Ubl carboxyl-terminal hydrolase 18 (Usp18), Mus musculus [Q9WTV6]

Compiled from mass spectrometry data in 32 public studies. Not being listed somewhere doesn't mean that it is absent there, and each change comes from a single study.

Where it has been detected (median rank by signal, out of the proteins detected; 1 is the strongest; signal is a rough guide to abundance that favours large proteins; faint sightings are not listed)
• ML-1 cells | no. 2600 of 7000 (1 study)
• small intestine | no. 2600 of 5200 (1 study)
• cultured microglia | no. 3900 of 7000 (1 study)
• hepatocytes | no. 4100 of 7100 (2 studies, 3100 to 5100)
• bone marrow-derived macrophages | no. 3900 of 6400 (4 studies, 3000 to 5100)
• liver sinusoidal endothelial cells | no. 4400 of 6500 (1 study)
• hepatoma cells | no. 5800 of 8600 (1 study)
• glomeruli | no. 6800 of 9700 (1 study)

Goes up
• LPS + IL-4 stimulation vs naive, in primary B cells from mouse lymph nodes, activated in culture: quantified only in LPS + IL-4 (n=3)
• LPS and IL-4 (24 h) vs naive, in CD19+ B cells sorted from lymph nodes of adult C57BL/6 mice: 8.6-fold (n=3)
• anti-IgM + anti-CD40 (40 h) vs naive, in B cells purified from lymph nodes of adult C57BL/6 mice: 2.7-fold (n=3)
• Compound 27 Elovl1 inhibitor (7 days) vs vehicle, in membrane fraction of bone marrow cells from INR leukemic mice co-cultured with bone marrow endothelial cells: 1.9-fold (n=3)
• LPS (10 ng/ml, 24 h) vs untreated, in bone marrow-derived macrophages differentiated in vitro with M-CSF from C57BL/6J mice: 4.2-fold (n=4)
• LPS (24 h) vs untreated, in wild type cells, in immortalized adult-derived mouse microglial (IMG) cells: quantified only in WT LPS (n=3)
• Pam3CSK4 priming then transfected Kdo2-lipid A vs untreated, in immortalized bone-marrow-derived macrophages from mice: quantified only in Primed + Kdo2 (n=3)
• LPS (24 h) vs untreated, in MARCKS knockout cells, in immortalized mouse macrophages with CRISPR MARCKS knockout: quantified only in KO LPS 24 h (n=3)
• Mycobacterium tuberculosis infection (MOI 5, 24 h) vs uninfected, in J774.2 mouse macrophage cells: 4.9-fold (n=3)
• Slc6a6 (TauT) knockout vs wild type, in Lin-negative leukemia stem cells sorted from spleens of leukemic mice: 3.3-fold (n=5)
• CDAHFD vs regular chow, in liver of mice: 2.8-fold (n=6)
• CGI-58 ASO vs control ASO, both on CDAHFD, in liver of mice fed a choline-deficient, L-amino acid-defined, high-fat diet: 1.7-fold (n=6)
• HPRT1 DsiRNA lipid nanoparticles vs no lipid nanoparticles, LDLR knockout, in liver of mice: 4.8-fold (n=3)
• hepatocyte-specific Atg7 knockout vs control, in cytoplasmic fraction of livers from 3-month-old C57BL/6 mice: 5-fold
• high-fat diet vs normal chow diet, in liver of mice: 1.7-fold (n=8)
• LPS (100 ng/ml, 24 h) vs untrained, in macrophages differentiated in culture from mouse Hoxb8 progenitors with M-CSF: 20-fold (n=4)
• poly(I:C) (10 µg/ml, 24 h) vs untrained, in macrophages differentiated in culture from mouse Hoxb8 progenitors with M-CSF: 28-fold (n=4)
• CpG vs mock, in MutuDC dendritic cell line from mouse: 18-fold (n=3)
• bafilomycin A1 vs mock, in MutuDC dendritic cell line from mouse: 4.5-fold (n=3)
• siRNA knockdown vs negative control siRNA, in cultured NG2-positive pericytes from mouse skin: 2.2-fold (n=3)
• IFN-γ and LPS (24 h) vs untreated, in mouse RAW264.7 macrophage cell line: 18-fold (n=3, technical repeats)
• IL-4 (48 h) vs untreated, in mouse RAW264.7 macrophage cell line: 5.1-fold (n=3, technical repeats)
• LPS vs untreated, in ROSA control knockout cells, in RAW264.7-Dox-Cas9 mouse macrophage cells with Cas9 induced by doxycycline: 3.7-fold (n=3)

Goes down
• activated vs naive, in primary B cells from mouse lymph nodes: quantified only in Naive (n=3)
• LPS plus dexamethasone vs LPS alone (24 h), in bone marrow-derived macrophages differentiated in vitro with M-CSF from C57BL/6J mice: 2.2-fold (n=4)
• day 3 vs day 0 of reprogramming, CYLD-deficient, in mouse embryonic fibroblasts and early iPSC colonies during reprogramming with Yamanaka factors: quantified only in KO day 0 (n=3)

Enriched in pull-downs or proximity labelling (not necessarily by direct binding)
• microcystin-LR beads vs empty beads, double knockout cells, in microcystin-LR bead pull-downs from mouse embryonic fibroblasts: 3.2-fold (n=3)
• TurboID pull-down vs general negative control, in TurboID streptavidin pull-downs from mouse embryonic fibroblast cells: 6.4-fold (n=5)